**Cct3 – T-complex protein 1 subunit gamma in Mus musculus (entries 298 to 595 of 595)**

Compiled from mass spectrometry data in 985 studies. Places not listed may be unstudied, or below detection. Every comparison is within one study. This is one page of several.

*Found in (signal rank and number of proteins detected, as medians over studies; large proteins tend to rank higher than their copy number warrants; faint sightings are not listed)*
subcutaneous adipose tissue | rank 710 of 6200 (2 studies, 640 to 770)
Paneth cells (Mus musculus with Salmonella enterica) | rank 610 of 4600 (1 study)
brown adipose tissue | rank 560 of 3800 (12 studies, middle half 520 to 690)
ileum | rank 360 of 1600 (3 studies, 160 to 460)
heart | rank 530 of 3400 (35 studies, middle half 420 to 720)
heart left ventricle | rank 460 of 2500 (8 studies, middle half 390 to 470)
J774A.1 cells (Mus musculus with Mycobacterium smegmatis) | rank 190 of 430 (1 study)
pancreas | rank 640 of 4800 (4 studies, 440 to 750)
medial forebrain bundle | rank 360 of 1500 (1 study)
ventral mesencephalon | rank 360 of 1500 (1 study)
heart infarct border zone | rank 500 of 2900 (1 study)
synovial fluid | rank 420 of 2000 (1 study)
subcutaneous white adipose tissue | rank 740 of 6100 (3 studies, 360 to 800)
cortex | rank 480 of 2500 (5 studies, 290 to 1000)
epididymal white adipose tissue | rank 660 of 4800 (5 studies, 250 to 840)
cornea | rank 300 of 1000 (2 studies, 270 to 330)
cecal submucosal edema | rank 430 of 2100 (1 study)
rectus femoris muscle | rank 500 of 2700 (1 study)
triceps brachii muscle | rank 440 of 2000 (1 study)
circle of Willis | rank 620 of 4000 (1 study)
prostate | rank 550 of 3100 (2 studies, 500 to 610)
ileum (Mus musculus with Schistosoma mansoni) | rank 330 of 1100 (1 study)
intestinal smooth muscle | rank 320 of 960 (1 study)
intestine | rank 790 of 6000 (4 studies, 240 to 1400)
adipose tissue | rank 830 of 6500 (1 study)
bone marrow myeloid cells | rank 180 of 300 (1 study)
dendritic cells | rank 240 of 560 (1 study)
aorta | rank 550 of 2800 (6 studies, 160 to 1200)
rod photoreceptors | rank 340 of 1100 (1 study)
middle cerebral artery | rank 350 of 1100 (1 study)
kidney (Mus musculus with Mouse kidney parvovirus) | rank 480 of 2100 (1 study)
motor cortex | rank 490 of 2100 (1 study)
kidney abscess (Mus musculus with Staphylococcus aureus) | rank 490 of 2100 (1 study)
skeletal muscle | rank 620 of 3300 (15 studies, middle half 360 to 840)
aortic arch | rank 490 of 1900 (2 studies, 280 to 700)
caudate putamen | rank 420 of 1500 (1 study)
cortical GFP-negative cells | rank 730 of 3900 (2 studies, 620 to 840)
abscess interface (Mus musculus with Staphylococcus aureus) | rank 550 of 2200 (1 study)
brain endothelial cells | rank 650 of 3100 (7 studies, 190 to 830)
tendon | rank 640 of 3000 (2 studies, 370 to 910)
extensor digitorum longus muscle | rank 690 of 3400 (2 studies, 500 to 880)
primary hepatocytes | rank 860 of 4900 (2 studies, 410 to 1300)
MC3T3 cells | rank 270 of 480 (1 study)
cornea (Mus musculus with Homo sapiens) | rank 360 of 830 (1 study)
soleus muscle | rank 820 of 4200 (7 studies, 540 to 1300)
cone photoreceptors | rank 420 of 1100 (1 study)
trachea | rank 450 of 1300 (1 study)
muscle-tendon junction | rank 740 of 3400 (1 study)
flexor digitorum brevis muscle | rank 540 of 1700 (1 study)
liver-recruited macrophages | rank 960 of 4600 (1 study)
blood plasma | rank 600 of 1700 (2 studies, 520 to 680)
periodontal ligament | rank 320 of 500 (1 study)
intestinal villus | rank 470 of 1000 (1 study)
skeletal muscle fibers | rank 600 of 1700 (2 studies, 380 to 820)
small mesenteric artery | rank 500 of 1100 (1 study)
superior mesenteric artery | rank 750 of 2400 (1 study)
gastrocnemius muscle | rank 870 of 3100 (6 studies, 740 to 1400)
lacrimal gland | rank 620 of 1500 (1 study)
quadriceps muscle | rank 930 of 3100 (3 studies, 610 to 1700)
tear fluid | rank 620 of 1300 (2 studies, 570 to 680)
renal proximal tubule cells | rank 830 of 2000 (1 study)
tibialis anterior muscle | rank 890 of 2000 (3 studies, 590 to 1000)
cerebrospinal fluid | rank 1100 of 2800 (1 study)
kidney cortex | rank 850 of 1700 (2 studies, 800 to 900)
ear dermis | rank 1000 of 2000 (1 study)
back skin dermis | rank 1000 of 1900 (1 study)
cerebral microvessels | rank 1300 of 2300 (1 study)
hippocampal graft (Homo sapiens with Mus musculus) | rank 4100 of 7600 (1 study)
mammary xenograft tumor (Homo sapiens with Mus musculus) | rank 5400 of 8300 (1 study)

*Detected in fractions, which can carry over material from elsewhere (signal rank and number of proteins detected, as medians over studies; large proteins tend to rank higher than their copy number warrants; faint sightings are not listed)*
C2C12 cells, extracellular vesicles | rank 2 of 540 (1 study)
RAW264.7 osteoclast-like cells, extracellular vesicles | rank 14 of 610 (1 study)
T cells, extracellular vesicles | rank 16 of 620 (1 study)
embryonic stem cells, cytosol | rank 38 of 3300 (1 study)
SCLC cells, extracellular vesicles | rank 46 of 2300 (1 study)
J774 macrophages, light membranes | rank 54 of 3100 (1 study)
neocortex, 80S ribosomes | rank 48 of 2200 (1 study)
embryonic fibroblasts, membranes | rank 63 of 3700 (1 study)
MIN6 cells, extracellular vesicles | rank 34 of 1100 (1 study)
MH-S cells, extracellular vesicles | rank 69 of 4300 (1 study)
embryonic fibroblasts, chromatin gradient fraction 4 | rank 49 of 1900 (1 study)
testis, 80S ribosomes | rank 49 of 1400 (1 study)
E0771 LM2 cells, plasma membrane | rank 89 of 3300 (1 study)
embryonic stem cells, ribosome pellet | rank 42 of 730 (1 study)
bone marrow, cytoplasm | rank 140 of 7300 (1 study)
MC38 cells, culture medium | rank 72 of 1800 (1 study)
C2C12 cells, cytoplasm | rank 140 of 6900 (1 study)
primary myoblasts, cytoplasm | rank 110 of 3800 (1 study)
dermal microvascular endothelial cells, extracellular vesicles | rank 110 of 3300 (1 study)
4T1 cells, small extracellular vesicles | rank 110 of 3300 (2 studies, 100 to 110)
RAW264.7 cells, phagosomes | rank 99 of 2800 (1 study)
bone marrow-derived macrophages, culture medium | rank 66 of 1200 (1 study)
MC3T3-E1 cells, matrix vesicles | rank 77 of 1600 (1 study)
small intestinal epithelial cells, cytosol | rank 130 of 4900 (1 study)
mesothelial cells, cytosol | rank 130 of 4200 (1 study)
frontal cortex, synaptosomes | rank 110 of 3000 (1 study)
retina outer nuclear layer, outer nuclear layer | rank 110 of 3200 (1 study)
stem cells, chromatin | rank 140 of 4300 (1 study)
epiblast stem cells, chromatin | rank 140 of 4000 (1 study)
bone marrow c-Kit+ cells, culture medium | rank 72 of 1000 (1 study)
cortical neuron soma, soma | rank 170 of 5800 (1 study)
hepatocytes, culture medium | rank 83 of 1400 (1 study)
brain endothelial cells, extracellular vesicles | rank 160 of 4900 (1 study)
liver, extracellular matrix | rank 130 of 2800 (1 study)
RAW264.7 cells, culture medium | rank 66 of 680 (1 study)
cytotoxic T cells, extracellular vesicles | rank 86 of 1100 (2 studies, 65 to 110)
4T1 cells, extracellular vesicles | rank 87 of 1100 (1 study)
pancreas, soluble fraction | rank 170 of 4000 (1 study)
neocortex, polysomes | rank 120 of 2000 (1 study)
retina photoreceptor segments, photoreceptor segments | rank 150 of 3000 (1 study)
retina, membranes | rank 150 of 2600 (2 studies, 110 to 190)
T-cell blasts, T-cell immunological synaptosomes | rank 180 of 3300 (1 study)
Neuro-2a cells, soluble fraction | rank 110 of 1300 (1 study)
cortical neuron neurites, neurites | rank 220 of 4500 (1 study)
splenic dendritic cells, intracellular compartment | rank 120 of 1500 (1 study)
embryonic fibroblasts, chromatin gradient fraction 5 | rank 79 of 570 (1 study)
liver, extracellular vesicles | rank 120 of 1400 (1 study)
intestinal organoids, mitochondria | rank 170 of 2700 (1 study)
embryonic stem cells, ribosome-associated proteins | rank 96 of 730 (1 study)
cortical neurons, axons | rank 120 of 1100 (1 study)
TKE2 cells, extracellular vesicles | rank 130 of 1200 (1 study)
liver, post-nuclear supernatant | rank 240 of 3800 (1 study)
gastrocnemius muscle, soluble fraction | rank 250 of 4300 (1 study)
bone marrow neutrophils, neutrophil extracellular traps (Mus musculus with SFTS virus) | rank 250 of 4200 (1 study)
cancer-associated fibroblasts, culture medium | rank 230 of 3400 (1 study)
embryonic fibroblasts, cytoplasm | rank 180 of 2000 (1 study)
cortical neurons, membranes | rank 170 of 1900 (1 study)
cytotoxic T cells, culture medium | rank 130 of 1000 (1 study)
embryonic fibroblasts, chromatin gradient fraction 3 | rank 130 of 990 (1 study)
astrocytes, culture medium | rank 240 of 3400 (1 study)
hepatic stellate cells, membranes | rank 260 of 3900 (1 study)
brain endothelial cells, culture medium | rank 190 of 2000 (1 study)
bone marrow neutrophils, neutrophil extracellular traps | rank 300 of 4600 (1 study)
brain, synaptic vesicles | rank 250 of 3100 (1 study)
cerebral cortex, synaptoneurosomes | rank 330 of 5500 (2 studies, 210 to 460)
brain microvessels, microvascular fragments | rank 430 of 9100 (1 study)
embryonic stem cells, nuclear extract | rank 260 of 3200 (2 studies, 86 to 430)
T-cell blasts, exosomes | rank 260 of 3100 (1 study)
small intestinal epithelial cells, membranes | rank 360 of 6400 (1 study)
hepatic stellate cells, cytosol | rank 260 of 3100 (1 study)
spinal cord, insoluble fraction | rank 280 of 3800 (1 study)
iKras PDAC cells, OOPS organic phase | rank 240 of 2600 (1 study)
embryonic fibroblasts, chromatin gradient fraction 2 | rank 210 of 1900 (1 study)
lens, membranes | rank 87 of 330 (1 study)
liver, cytoplasm | rank 400 of 6600 (1 study)
hippocampus, soluble fraction | rank 190 of 1500 (1 study)
cerebral cortex, synaptic fraction | rank 210 of 1700 (1 study)
hippocampus, cytosol | rank 450 of 7800 (1 study)
brain, myelin | rank 200 of 1600 (1 study)
C2C12 myotubes, culture medium | rank 180 of 1200 (1 study)
early differentiated embryonic stem cells, chromatin | rank 340 of 4200 (1 study)
brain, synaptoneurosomes | rank 340 of 4300 (1 study)
cortical cultures, culture medium (Mus musculus with Human alphaherpesvirus 1) | rank 270 of 2600 (1 study)
macrophages, ribosomes | rank 200 of 1400 (1 study)
mesothelial cells, membranes | rank 420 of 6000 (1 study)
heart left ventricle, soluble fraction | rank 340 of 3800 (1 study)
pancreatic cancer cells, culture medium | rank 290 of 2800 (1 study)
MIN6 cells, culture medium | rank 180 of 1100 (1 study)
cerebral cortex, synaptosomes | rank 440 of 6400 (2 studies, 290 to 600)
cerebral cortex, cytosol | rank 510 of 8200 (1 study)
9091 pancreatic cancer cells, culture medium | rank 310 of 2700 (1 study)
brain, extracellular vesicles | rank 270 of 2100 (3 studies, 72 to 450)
embryonic fibroblasts, culture medium | rank 290 of 2300 (2 studies, 180 to 410)
B16-F10 cells, extracellular vesicles | rank 240 of 1400 (2 studies, 200 to 280)
embryonic stem cells, mitotic chromosomes | rank 350 of 3100 (1 study)
4T1 cells, big extracellular vesicles | rank 160 of 620 (1 study)
8661 pancreatic cancer cells, culture medium | rank 330 of 2600 (1 study)
M1 myeloid leukemia cells, cell surface | rank 200 of 990 (1 study)
splenic dendritic cells, plasma membrane | rank 240 of 1400 (1 study)
cortical cultures, culture medium | rank 320 of 2500 (1 study)
spleen, integral membranes | rank 300 of 2200 (1 study)
lung, soluble fraction | rank 280 of 1900 (1 study)
embryonic tissues, ribosomes | rank 160 of 570 (1 study)
embryonic stem cells, nucleus | rank 440 of 4200 (3 studies, 110 to 690)
cultured cancer cell lines, extracellular vesicles | rank 250 of 1400 (1 study)
bone marrow-derived macrophages, extracellular vesicles | rank 200 of 830 (1 study)
Engelbreth-Holm-Swarm sarcoma, extracellular matrix | rank 280 of 1600 (1 study)
hippocampus, FACS-sorted mossy fiber synaptosomes | rank 360 of 2400 (1 study)
GT1-7 cells, mitochondria | rank 430 of 3400 (1 study)
GT1-7 cells, light organelle pellet | rank 440 of 3500 (1 study)
heart, membranes | rank 520 of 4900 (1 study)
striatum, synaptosomes | rank 660 of 7800 (1 study)
cerebellum, synaptic membranes | rank 420 of 3000 (1 study)
pluripotent stem cells, chromatin | rank 570 of 5600 (1 study)
embryonic stem cells, acid-extracted histones | rank 260 of 1200 (1 study)
B16-F10 cells, protein aggregates | rank 280 of 1400 (1 study)
synaptosomes | rank 380 of 2300 (2 studies, 320 to 430)
skeletal muscle, soluble fraction | rank 440 of 3100 (1 study)
cerebellar neurons, axons | rank 260 of 1100 (1 study)
gonadal white adipocytes, culture medium | rank 660 of 6900 (1 study)
induced regulatory T cells, cell surface | rank 390 of 2400 (1 study)
hippocampus, synaptosomes | rank 500 of 3900 (6 studies, 240 to 650)
brown adipocytes, mitochondria | rank 460 of 3200 (1 study)
Tm1 cells, culture medium | rank 250 of 940 (1 study)
liver, membranes | rank 480 of 3500 (1 study)
hippocampus, P2 membrane fraction | rank 440 of 2900 (1 study)
heart, decellularized extracellular matrix | rank 430 of 2600 (1 study)
kidney, extracted fraction | rank 400 of 2300 (1 study)
brain, membranes | rank 510 of 3700 (4 studies, 260 to 560)
hippocampus, autophagic vesicles | rank 360 of 1800 (1 study)
bone marrow, membranes | rank 790 of 8500 (1 study)
blood plasma, extracellular vesicles | rank 340 of 1500 (1 study)
reprogrammed hepatocytes, culture medium | rank 360 of 1700 (1 study)
striatum synaptosomes, synaptosomes | rank 450 of 2500 (1 study)
lung, insoluble fraction | rank 400 of 2000 (1 study)
pachytene/diplotene/diakinesis spermatocytes, chromatin | rank 410 of 2000 (1 study)
B16-F1R2 cells, extracellular vesicles | rank 360 of 1500 (1 study)
C2C12 cells, nucleus | rank 720 of 5800 (1 study)
inferior colliculus, synaptosome-enriched P2 fraction | rank 640 of 4700 (1 study)
B16-F1 cells, extracellular vesicles | rank 360 of 1500 (1 study)
brain, mitochondria | rank 490 of 2700 (2 studies, 440 to 550)
pancreas, extracellular matrix-enriched fraction | rank 330 of 1200 (1 study)
liver, mitochondria | rank 420 of 1900 (2 studies, 180 to 650)
iKras PDAC cells, RNA-bound proteins (OOPS interface) | rank 460 of 2200 (1 study)
lung, integral membranes | rank 460 of 2200 (1 study)
skeletal muscle, cytosol | rank 390 of 1500 (1 study)
lung, nuclear extract | rank 880 of 7400 (1 study)
embryonic stem cells, chromatin | rank 650 of 3900 (4 studies, 210 to 920)
brain and spinal cord, myelin | rank 690 of 4400 (1 study)
brain, synaptosomes | rank 450 of 1800 (1 study)
forebrain, integral membranes | rank 480 of 1900 (1 study)
urinary bladder, integral membranes | rank 500 of 1800 (1 study)
liver, nuclear extract | rank 950 of 6500 (1 study)
striatum, synaptic membranes | rank 640 of 2700 (2 studies, 620 to 670)
prefrontal cortex, synaptic membranes | rank 700 of 3100 (1 study)
bone marrow-derived macrophages, phagosomes | rank 610 of 2100 (1 study)
primary hepatocytes, insoluble fraction | rank 630 of 2200 (1 study)
hippocampus, synaptic membranes | rank 750 of 2900 (1 study)
heart, mitochondria | rank 770 of 3000 (1 study)
lung, extracellular vesicles | rank 740 of 2600 (1 study)
tail tendon, soluble fraction | rank 740 of 2600 (1 study)
brown adipose tissue, mitochondria | rank 1000 of 4300 (1 study)
primary hepatocytes, culture medium | rank 840 of 2900 (1 study)
kidney, nuclear extract | rank 1500 of 7200 (1 study)

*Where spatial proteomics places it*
cytosol | RAW264.7 cells

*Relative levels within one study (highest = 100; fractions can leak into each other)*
thymus 100, spleen 72, lung 25, kidney 13
BV-2 cells 100, cultured microglia 59, microglia 24
bone marrow 100, spleen 82, brain 73, stomach 51, down to skeletal muscle 32
fractions of 4T1 cells: 2800 g pellet 100, small extracellular vesicles 68, large extracellular vesicles 63, blebbisomes 26, down to motile vesicles 3

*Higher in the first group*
aorta segments of adult male Apoe-/- mice | angiotensin II infusion vs saline | 1.6x (n=48)
primary B cells from mouse lymph nodes, activated in culture | LPS + IL-4 stimulation vs naive | 1.6x (n=3)
primary B cells from mouse lymph nodes | activated vs naive | 2.4x (n=3)
CD19+ B cells sorted from lymph nodes of adult C57BL/6 mice | LPS and IL-4 (24 h) vs naive | 1.8x (n=3)
B cells purified from lymph nodes of adult C57BL/6 mice | anti-CD40 + IL-4 (40 h) vs naive | 1.7x (n=3)
B cells purified from lymph nodes of adult C57BL/6 mice | anti-IgM (40 h) vs naive | 2.3x (n=3)
B cells purified from lymph nodes of adult C57BL/6 mice | anti-IgM + anti-CD40 (40 h) vs naive | 2.5x (n=3)
B cells purified from lymph nodes of adult C57BL/6 mice | anti-IgM + anti-CD40 + IL-4 (40 h) vs naive | 2.4x (n=3)
B cells purified from lymph nodes of adult C57BL/6 mice | anti-IgM + IL-4 (40 h) vs naive | 2x (n=3)
decellularized extracellular matrix of colon from mice | DSS colitis day 80 vs healthy | 2.7x (n=5)
mouse embryonic fibroblasts and early iPSC colonies during reprogramming with Yamanaka factors | day 3 vs day 0 of reprogramming, wild-type | 1.7x (n=3)
mouse CCE embryonic stem cells | wild-type LSD1 rescue vs Lsd1 knockout | 1.3x (n=4)
extracellular vesicles from J774 mouse macrophage cultures | Coxiella burnetii infection vs uninfected | 1.9x
liver of LAP-tTA/tetO-MYC mice | MYC-driven hepatocellular carcinoma (MYC on) vs normal liver (MYC off) | 3.7x (n=9)
naive CD4+ T cells purified from spleens of mice | 24 h activation with anti-CD3/CD28 vs resting, young mice | 1.7x (n=3)
primary hepatocytes isolated from liver of adult male C57BL/6NTac mice and 2D-cultured vs liver of adult male C57BL/6NTac mice | 24 h 2D culture of primary hepatocytes vs whole liver | 1.5x (n=8)

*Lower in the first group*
brain of mice | aged vs postnatal day 25 | 2.7x (n=3)
brain of C57BL/6J mice | 4 weeks vs 1 week of age | 1.8x (n=9)
naive CD4 T cells sorted from lymph nodes of mice | Cct8 knockout vs wild type, resting | 3.7x (n=3)
naive CD4 T cells sorted from lymph nodes of mice | Cct8 knockout vs wild type, activated 24 h | 4.1x (n=3)
mouse CCE embryonic stem cells | Lsd1 knockout vs wild type | 1.3x (n=4)
ribosome-associated proteins enriched by RAPIDASH from mouse E14 embryonic stem cells vs ribosome-containing sucrose cushion pellet from mouse E14 embryonic stem cells | RAPIDASH eluate vs sucrose cushion pellet | 1.6x (n=3)
neutrophils differentiated from mouse Hoxb8 cells for 4 days vs mouse Hoxb8 cell-derived progenitors, before differentiation | day 4 neutrophils vs day 0 progenitors, control cells | 1.8x (n=3)
immortalized mouse macrophages with CRISPR MARCKS knockout | LPS (6 h) vs untreated, in MARCKS knockout cells | 1.6x (n=3)
immortalized mouse macrophages with CRISPR MARCKS knockout | LPS (24 h) vs untreated, in MARCKS knockout cells | 1.6x (n=3)
inguinal white adipose tissue of adult male C57BL/6J mice | high-fat diet-induced obesity vs chow-fed control | 1.7x (n=5)
ultrapure mitochondria isolated from liver of adult male C57BL/6N mice on a chow diet | IMT vs vehicle, both on a chow diet | 2.2x (n=3)
matrix vesicles isolated from extracellular matrix of MC3T3-E1 mouse osteoblast cultures | day 21 vs day 7 of osteogenic differentiation | 3x (n=3)
serum-free culture medium (secretome) of mouse RAW 264.7 macrophage cells | LPS (24 h) vs untreated | 5.2x (n=3)
testis of 11-month-old male mice | human aromatase overexpression (AROM+) vs wild type | 1.6x (n=3)

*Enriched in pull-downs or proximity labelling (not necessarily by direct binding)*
affinity pull-downs from cultured mouse cells | wild-type bait pull-down vs control pull-down | 4.2x (n=3)
affinity pull-downs from cultured mouse cells | TBK1 pull-down vs GFP alone | 7.1x (n=8)
affinity pull-downs from cultured mouse cells | TUBA4A pull-down vs GFP alone | 8400x (n=8)
anti-GR ChIP pull-downs from mouse embryonic fibroblasts | anti-GR pull-down vs IgG pull-down, in wild-type cells | 5.2x (n=3)
anti-FLAG pull-downs from mouse embryonic fibroblasts | HDAC1-FLAG pull-down vs control pull-down | 75x (n=4)
anti-GFP pull-downs from female 1.8XX mouse embryonic stem cells with homozygous Klhl13 deletion expressing GFP-tagged constructs | GFP-Klhl13 Kelch domain pull-down vs GFP alone | 160x (n=3)
biotin-treated BioID pull-downs from mouse MS1 endothelial cells | p100-AmotL2 BioID vs empty vector BioID, both with biotin | quantified only in p100-AmotL2 (n=3)
streptavidin pull-downs from mouse P19 cells expressing gamma2-COP-ultraID vs streptavidin pull-downs from mouse P19 cells expressing ultraID-Ago2 | gamma2-COP-ultraID pull-down vs Ago2-ultraID pull-down, mock-treated | quantified only in gamma2-COP mock (n=3)
nucleic acid affinity pull-downs from lysates of mouse RAW 264.7 macrophages | 5' cap ssRNA vs 5' hydroxyl ssRNA | 5.6x (n=4)
nucleic acid affinity pull-downs from lysates of mouse RAW 264.7 macrophages | 5' cap0 ssRNA vs 5' hydroxyl ssRNA | 4.6x (n=4)
nucleic acid affinity pull-downs from lysates of mouse RAW 264.7 macrophages | 5' cap1 ssRNA vs 5' hydroxyl ssRNA | 2.5x (n=4)
Cplx4 peptide affinity purifications from detergent extracts of adult mouse retina | wild-type Cplx4 peptide pull-down vs SNARE-binding-deficient mutant Cplx4 peptide pull-down | 3.2x (n=6, technical repeats)

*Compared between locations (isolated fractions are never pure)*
extracellular vesicles from mouse 4T1 breast cancer cells | MoVes vs small EVs | 22x lower (n=3)
extracellular vesicles from mouse 4T1 breast cancer cells | MoVes vs large EVs | 26x lower (n=3)
Mus musculus | brain capillary fraction vs whole brain lysate | 1.8x lower (n=4)
Mus musculus | isolated brain endothelial cells vs full brain tissue | 1.5x lower (n=4)
Mus musculus synaptic membranes | cerebellum vs hippocampus, males | 1.7x higher (n=4)
Mus musculus | kidney vs brain | 1.4x lower (n=2)
Mus musculus nuclear extract | kidney vs liver, ZT4 | 1.9x lower (n=3)
Mus musculus | lung vs kidney | 1.7x higher (n=3)
mouse neural stem cells | nucleus vs whole cell input | 1.7x higher (n=4)
mouse neural stem cells | nucleus vs cytosol | 1.5x higher (n=4)
Mus musculus | epithelial cell-enriched fraction vs whole jejunum tissue | 1.7x lower (n=9)

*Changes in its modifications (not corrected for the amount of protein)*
S244 phosphorylation (P80318): ULK1/ULK2 double knockout mouse embryonic fibroblasts | human ULK1 re-expression vs vector control, both starved in HBSS | 3.2x higher (n=5)
S252 phosphorylation (P80318): 3T3-L1 adipocytes differentiated in culture from fibroblasts | insulin stimulation vs no insulin, both untreated | 1.9x higher (n=4)
S252 phosphorylation (P80318): Erk1-knockout, Erk2-null mouse embryonic stem cells expressing analogue-sensitive Erk2 Q103A and inducible cRAF-ErT2 | 4OHT induction of cRAF-ErT2 (2 h) vs non-induced, both with DMSO | 3.4x higher (n=3)
S252 phosphorylation (P80318): Erk1-knockout, Erk2-null mouse embryonic stem cells expressing analogue-sensitive Erk2 Q103A and inducible cRAF-ErT2 | 1-NM-PP1 vs DMSO pretreatment, both with 4OHT induction | 2.7x lower (n=3)
S252 phosphorylation (P80318): hippocampus of adult male C57BL/6N mice | pilocarpine-induced status epilepticus vs mock treatment, both 4 h after, diazepam given to both | 1.4x higher (n=4)
S458 phosphorylation (P80318): mouse embryonic stem cells grown in SILAC medium | cisplatin (5 µM, 4 h) vs untreated | 2.2x higher (n=6)
Y359 phosphotyrosine (P80318): mouse NMuMG mammary epithelial cells stably expressing the indicated construct | Fgfr2 lacking exon 18 vs full-length Fgfr2 | 2.4x higher (n=3)